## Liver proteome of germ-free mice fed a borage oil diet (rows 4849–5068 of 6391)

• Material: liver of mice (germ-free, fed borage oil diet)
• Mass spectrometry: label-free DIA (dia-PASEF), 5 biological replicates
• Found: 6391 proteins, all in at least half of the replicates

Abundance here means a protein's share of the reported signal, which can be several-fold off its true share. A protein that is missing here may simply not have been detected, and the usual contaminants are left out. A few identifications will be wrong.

Coatomer subunit zeta-2 (Copz2): 5.7 ppm; Histone-lysine N-methyltransferase NSD3 (Nsd3): 5.6 ppm; F-box/LRR-repeat protein 15 (Fbxl15): 5.6 ppm; Retinol dehydrogenase 14 (Rdh14): 5.6 ppm; Hyccin (Hycc1): 5.6 ppm; Protein strawberry notch homolog 1 (Sbno1): 5.6 ppm; TBC1 domain family member 10A (Tbc1d10a): 5.6 ppm; Serine/threonine-protein kinase tousled-like 1 (Tlk1): 5.6 ppm; 3'-5' RNA helicase YTHDC2 (Ythdc2): 5.6 ppm; Kelch domain-containing protein 4 (Klhdc4): 5.6 ppm; N(6)-adenosine-methyltransferase catalytic subunit METTL3 (Mettl3): 5.6 ppm; Arylsulfatase K (Arsk): 5.6 ppm; Myomegalin (Pde4dip): 5.6 ppm; REST corepressor 3 (Rcor3): 5.6 ppm; 18S rRNA aminocarboxypropyltransferase (Tsr3): 5.6 ppm; Conserved oligomeric Golgi complex subunit 7 (Cog7): 5.6 ppm; Queuine tRNA-ribosyltransferase catalytic subunit 1 (Qtrt1): 5.6 ppm; Ras-related protein Rab-12 (Rab12): 5.6 ppm; CCR4-NOT transcription complex subunit 3 (Cnot3): 5.6 ppm; Ribosome production factor 1 (Rpf1): 5.6 ppm; Endoribonuclease Dicer (Dicer1): 5.6 ppm; StAR-related lipid transfer protein 3 (Stard3): 5.6 ppm; Cytochrome P450 2J6 (Cyp2j6): 5.6 ppm; Ribosome quality control complex subunit NEMF (Nemf): 5.6 ppm; Four and a half LIM domains protein 3 (Fhl3): 5.6 ppm; Terminal nucleotidyltransferase 4B (Tent4b): 5.5 ppm.
Mitochondrial import inner membrane translocase subunit TIM14 (Dnajc19): 5.5 ppm; Sodium- and chloride-dependent betaine transporter (Slc6a12): 5.5 ppm; Plasmalemma vesicle-associated protein (Plvap): 5.5 ppm; Ankyrin repeat and MYND domain-containing protein 2 (Ankmy2): 5.5 ppm; T-cell activation inhibitor, mitochondrial (TCAIM): 5.5 ppm; Mitogen-activated protein kinase kinase kinase kinase 5 (Map4k5): 5.5 ppm; GDP-fucose protein O-fucosyltransferase 2 (Pofut2): 5.5 ppm; Factor VII-activating protease (Habp2): 5.5 ppm; Semaphorin-4A (Sema4a): 5.5 ppm; A-kinase anchor protein 13 (Akap13): 5.5 ppm; Amyloid-beta A4 precursor protein-binding family A member 3 (Apba3): 5.5 ppm; Coagulation factor XIII B chain (F13b): 5.5 ppm; tRNA-dihydrouridine(16/17) synthase [NAD(P)(+)]-like (Dus1l): 5.5 ppm; E3 ubiquitin-protein ligase UBR1 (Ubr1): 5.5 ppm; Glutathione hydrolase 6 (Ggt6): 5.5 ppm; Tetratricopeptide repeat protein 9C (Ttc9c): 5.5 ppm; Pre-mRNA-processing factor 39 (Prpf39): 5.5 ppm; Protein phosphatase Slingshot homolog 3 (Ssh3): 5.5 ppm; Non-histone chromosomal protein HMG-17 (Hmgn2): 5.5 ppm; Diablo IAP-binding mitochondrial protein (Diablo): 5.5 ppm; ATP-binding cassette sub-family B member 6 (Abcb6): 5.5 ppm; Dynamin-binding protein (Dnmbp): 5.5 ppm; Chromobox protein homolog 8 (Cbx8): 5.5 ppm, detected in 3 of 5; Protein LLP homolog (Llph): 5.5 ppm; E3 ubiquitin-protein ligase BRE1A (Rnf20): 5.5 ppm; Acyl-CoA-binding domain-containing protein 6 (Acbd6): 5.5 ppm.
Partitioning defective 6 homolog beta (Pard6b): 5.5 ppm; Cytoplasmic polyadenylation element-binding protein 4 (Cpeb4): 5.5 ppm; Ras-related protein Rab-24 (Rab24): 5.5 ppm; Vesicle-associated membrane protein 7 (Vamp7): 5.5 ppm; ATP-binding cassette sub-family G member 5 (Abcg5): 5.5 ppm; Protein disulfide-isomerase TMX3 (Tmx3): 5.5 ppm; Histone chaperone ASF1A (Asf1a): 5.5 ppm; COMM domain-containing protein 10 (Commd10): 5.5 ppm; YTH domain-containing family protein 2 (Ythdf2): 5.5 ppm; Polyadenylate-binding protein-interacting protein 2 (Paip2): 5.4 ppm; Peroxisome proliferator-activated receptor alpha (Ppara): 5.4 ppm; U3 small nucleolar ribonucleoprotein protein IMP3 (Imp3): 5.4 ppm; von Willebrand factor A domain-containing protein 1 (Vwa1): 5.4 ppm, detected in 4 of 5; Spliceosome-associated protein CWC15 homolog (Cwc15): 5.4 ppm; Rho GTPase-activating protein 7 (Dlc1): 5.4 ppm; E3 SUMO-protein ligase NSE2 (Nsmce2): 5.4 ppm; Geranylgeranyl transferase type-2 subunit beta (Rabggtb): 5.4 ppm; Lymphocyte cytosolic protein 2 (Lcp2): 5.4 ppm; Uncharacterized protein C6orf132 homolog (Q91Z58): 5.4 ppm; C-type lectin domain family 2 member D (Clec2d): 5.4 ppm, detected in 4 of 5; General transcription factor II-I (Gtf2i): 5.4 ppm; SH2B adapter protein 1 (Sh2b1): 5.4 ppm; Zinc finger homeobox protein 3 (Zfhx3): 5.4 ppm; D site-binding protein (Dbp): 5.4 ppm; Ankyrin repeat domain-containing protein 54 (Ankrd54): 5.4 ppm; Interferon regulatory factor 2-binding protein 2 (Irf2bp2): 5.4 ppm.
Phosphatidylinositol 4,5-bisphosphate 3-kinase catalytic subunit alpha isoform (Pik3ca): 5.4 ppm; E3 ubiquitin-protein ligase ARIH2 (Arih2): 5.4 ppm; Phosphatidylinositol 3,4,5-trisphosphate 3-phosphatase and dual-specificity protein phosphatase PTEN (Pten): 5.4 ppm; Arf-GAP with SH3 domain, ANK repeat and PH domain-containing protein 2 (Asap2): 5.4 ppm; Retinol dehydrogenase 13 (Rdh13): 5.4 ppm; E3 ubiquitin-protein ligase Praja-1 (Pja1): 5.4 ppm; E3 SUMO-protein ligase CBX4 (Cbx4): 5.4 ppm; ADP-dependent glucokinase (Adpgk): 5.3 ppm; Peptidyl-prolyl cis-trans isomerase G (Ppig): 5.3 ppm; Calcium uptake protein 2, mitochondrial (Micu2): 5.3 ppm; DNA (cytosine-5)-methyltransferase 1 (Dnmt1): 5.3 ppm; Protein SERAC1 (Serac1): 5.3 ppm, detected in 4 of 5; UPF0489 protein C5orf22 homolog (Q8BGC1): 5.3 ppm, detected in 4 of 5; WD repeat and FYVE domain-containing protein 3 (Wdfy3): 5.3 ppm; Protein N-terminal asparagine amidohydrolase (Ntan1): 5.3 ppm; Poly(ADP-ribose) glycohydrolase (Parg): 5.3 ppm; DmX-like protein 2 (Dmxl2): 5.3 ppm; Phosphatidylinositol 4-phosphate 5-kinase type-1 alpha (Pip5k1a): 5.3 ppm; GRB2-associated-binding protein 1 (Gab1): 5.3 ppm; Receptor-interacting serine/threonine-protein kinase 2 (Ripk2): 5.3 ppm, detected in 4 of 5; DENN domain-containing protein 1A (Dennd1a): 5.3 ppm; Zinc finger protein 512 (Znf512): 5.3 ppm; Probable ATP-dependent RNA helicase DDX52 (Ddx52): 5.3 ppm, detected in 4 of 5; Protein phosphatase PTC7 homolog (Pptc7): 5.3 ppm; [F-actin]-monooxygenase MICAL3 (Mical3): 5.3 ppm; CDK-activating kinase assembly factor MAT1 (Mnat1): 5.3 ppm.
Testis development-related protein (Tdrp): 5.3 ppm, detected in 4 of 5; N-acetylglucosamine-1-phosphodiester alpha-N-acetylglucosaminidase (Nagpa): 5.3 ppm; Protein MAK16 homolog (Mak16): 5.3 ppm; SH3KBP1-binding protein 1 (Shkbp1): 5.3 ppm, detected in 4 of 5; Guanine nucleotide-binding protein-like 3 (Gnl3): 5.3 ppm; Protein S100-A16 (S100a16): 5.3 ppm; Peptidylprolyl isomerase domain and WD repeat-containing protein 1 (Ppwd1): 5.3 ppm; Roquin-1 (Rc3h1): 5.3 ppm; Arf-GAP with GTPase, ANK repeat and PH domain-containing protein 3 (Agap3): 5.3 ppm; PHD finger protein 14 (Phf14): 5.3 ppm; Probable ribonuclease ZC3H12C (Zc3h12c): 5.3 ppm, detected in 4 of 5; Cytosolic endo-beta-N-acetylglucosaminidase (Engase): 5.3 ppm; DNA polymerase delta subunit 3 (Pold3): 5.2 ppm; Integrin beta-2 (Itgb2): 5.2 ppm; Glycolipid transfer protein (Gltp): 5.2 ppm; E3 SUMO-protein ligase PIAS2 (Pias2): 5.2 ppm; Metastasis-associated protein MTA1 (Mta1): 5.2 ppm; F-box-like/WD repeat-containing protein TBL1XR1 (Tbl1xr1): 5.2 ppm; Core histone macro-H2A.2 (Macroh2a2): 5.2 ppm; Glomulin (Glmn): 5.2 ppm; Zinc finger protein 593 (Znf593): 5.2 ppm; DnaJ homolog subfamily A member 4 (Dnaja4): 5.2 ppm; Protein ecdysoneless homolog (Ecd): 5.2 ppm; Ethanolamine kinase 1 (Etnk1): 5.2 ppm; Vesicle transport through interaction with t-SNAREs homolog 1A (Vti1a): 5.2 ppm, detected in 3 of 5; Alsin (Als2): 5.2 ppm.
Nuclear receptor-binding factor 2 (Nrbf2): 5.2 ppm; Mitotic-spindle organizing protein 1 (Mzt1): 5.2 ppm; Caveolin-1 (Cav1): 5.2 ppm; Lipase maturation factor 2 (Lmf2): 5.2 ppm; Receptor-transporting protein 3 (Rtp3): 5.2 ppm; Forkhead box protein P4 (Foxp4): 5.2 ppm; Dedicator of cytokinesis protein 5 (Dock5): 5.2 ppm; A-kinase anchor protein 10, mitochondrial (Akap10): 5.2 ppm; Excitatory amino acid transporter 2 (Slc1a2): 5.2 ppm; ATP-dependent RNA helicase DDX18 (Ddx18): 5.2 ppm; Armadillo repeat-containing protein 8 (Armc8): 5.2 ppm; SH3 domain-containing protein 19 (Sh3d19): 5.2 ppm; Elongator complex protein 6 (Elp6): 5.2 ppm; Wings apart-like protein homolog (Wapl): 5.2 ppm; Peptidyl-prolyl cis-trans isomerase FKBP7 (Fkbp7): 5.2 ppm; AFG2-interacting ribosome maturation factor (Airim): 5.1 ppm, detected in 4 of 5; Protein jagunal homolog 1 (Jagn1): 5.1 ppm; Transferrin receptor protein 1 (Tfrc): 5.1 ppm; Protein LBH (Lbh): 5.1 ppm, detected in 3 of 5; Replication factor C subunit 2 (Rfc2): 5.1 ppm; N-acetylated-alpha-linked acidic dipeptidase 2 (Naalad2): 5.1 ppm; E3 ubiquitin-protein ligase RNF6 (Rnf6): 5.1 ppm; Carnosine N-methyltransferase (Carnmt1): 5.1 ppm; CD9 antigen (Cd9): 5.1 ppm; Serine/threonine-protein kinase ULK3 (Ulk3): 5.1 ppm; Protein phosphatase 1 regulatory subunit 14B (Ppp1r14b): 5.1 ppm.
Survival of motor neuron-related-splicing factor 30 (Smndc1): 5.1 ppm; tRNA-dihydrouridine(20) synthase [NAD(P)+]-like (Dus2): 5.1 ppm; Tetranectin (Clec3b): 5.1 ppm; GATOR2 complex protein WDR24 (Wdr24): 5.1 ppm; Ribosomal oxygenase 1 (Riox1): 5.1 ppm; FUN14 domain-containing protein 1 (Fundc1): 5.1 ppm, detected in 4 of 5; E3 ubiquitin-protein ligase parkin (Prkn): 5.1 ppm; Ig kappa chain V-V region L6 (P01638): 5.1 ppm; Protein SAAL1 (Saal1): 5.1 ppm; CXXC-type zinc finger protein 1 (Cxxc1): 5.1 ppm; NCK-interacting protein with SH3 domain (Nckipsd): 5.1 ppm; Dedicator of cytokinesis protein 8 (Dock8): 5.1 ppm; RNA-binding protein 42 (Rbm42): 5.1 ppm; NAD-dependent protein deacetylase sirtuin-7 (Sirt7): 5.1 ppm; Muskelin (Mkln1): 5.1 ppm; Sterol regulatory element-binding protein 1 (Srebf1): 5.1 ppm; Adhesion G protein-coupled receptor G3 (Adgrg3): 5.1 ppm; Rho GTPase-activating protein 25 (Arhgap25): 5.1 ppm; U3 small nucleolar RNA-associated protein 4 homolog (Utp4): 5.1 ppm; UPF0415 protein C7orf25 homolog (Q91WD4): 5.1 ppm; Exosome complex component 10 (Exosc10): 5.1 ppm; Serine palmitoyltransferase 1 (Sptlc1): 5.1 ppm; RISC-loading complex subunit TARBP2 (Tarbp2): 5.1 ppm; Phosphatidylinositide phosphatase SAC2 (Inpp5f): 5.1 ppm; Lysyl oxidase homolog 4 (Loxl4): 5 ppm; Lecithin retinol acyltransferase (Lrat): 5 ppm, detected in 3 of 5.
Nucleoside diphosphate kinase 6 (Nme6): 5 ppm; Pseudouridylate synthase RPUSD4, mitochondrial (Rpusd4): 5 ppm; Probable rRNA-processing protein EBP2 (Ebna1bp2): 5 ppm; Thyroid receptor-interacting protein 6 (Trip6): 5 ppm; Rho-related GTP-binding protein RhoD (Rhod): 5 ppm; AT-rich interactive domain-containing protein 1B (Arid1b): 5 ppm; Zinc transporter SLC39A7 (Slc39a7): 5 ppm; Tetratricopeptide repeat protein 19, mitochondrial (Ttc19): 5 ppm; DNA-directed RNA polymerase, mitochondrial (Polrmt): 5 ppm; Serine/threonine-protein kinase LMTK2 (Lmtk2): 5 ppm; Ankyrin repeat and BTB/POZ domain-containing protein 2 (Abtb2): 5 ppm; ADP-ribosylhydrolase ARH1 (Adprh): 5 ppm; Centrin-3 (Cetn3): 5 ppm; Formin-binding protein 1 (Fnbp1): 5 ppm; RNA-binding protein 12B-B (Rbm12b2): 5 ppm; 5-aminolevulinate synthase, erythroid-specific, mitochondrial (Alas2): 5 ppm; Intraflagellar transport protein 20 homolog (Ift20): 5 ppm; Synergin gamma (Synrg): 5 ppm; Mitochondrial assembly of ribosomal large subunit protein 1 (Malsu1): 5 ppm, detected in 4 of 5; Interferon regulatory factor 2-binding protein 1 (Irf2bp1): 5 ppm, detected in 4 of 5; GTP-binding protein 4 (Gtpbp4): 5 ppm; Pumilio homolog 1 (Pum1): 5 ppm; Coagulation factor VII (F7): 5 ppm; Tetratricopeptide repeat protein 39B (Ttc39b): 5 ppm; Large ribosomal subunit protein mL52 (Mrpl52): 5 ppm; DnaJ homolog subfamily C member 25 (Dnajc25): 5 ppm.
ATP-dependent 6-phosphofructokinase, platelet type (Pfkp): 4.9 ppm; N-alpha-acetyltransferase 20 (Naa20): 4.9 ppm, detected in 3 of 5; ATP-binding cassette sub-family D member 1 (Abcd1): 4.9 ppm; Rho-related GTP-binding protein RhoE (Rnd3): 4.9 ppm; Rho guanine nucleotide exchange factor 40 (Arhgef40): 4.9 ppm; Pogo transposable element with ZNF domain (Pogz): 4.9 ppm; Protein phosphatase 1 regulatory subunit 37 (Ppp1r37): 4.9 ppm; Ubiquitin carboxyl-terminal hydrolase 33 (Usp33): 4.9 ppm; COMM domain-containing protein 7 (Commd7): 4.9 ppm; Protein TASOR (Tasor): 4.9 ppm; Chromodomain-helicase-DNA-binding protein 5 (Chd5): 4.9 ppm; PSME3-interacting protein (Psme3ip1): 4.9 ppm.